**PGM3 (Phosphoacetylglucosamine mutase) in Felis catus**

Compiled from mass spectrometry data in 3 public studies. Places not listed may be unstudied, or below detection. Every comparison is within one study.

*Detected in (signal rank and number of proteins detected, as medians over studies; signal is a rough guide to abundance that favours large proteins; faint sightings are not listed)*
• blood serum | #490 of 1600 (1 study)
• renal medulla | #800 of 2400 (1 study)
• renal cortex | #910 of 2600 (1 study)
• oocytes | #1200 of 3200 (1 study)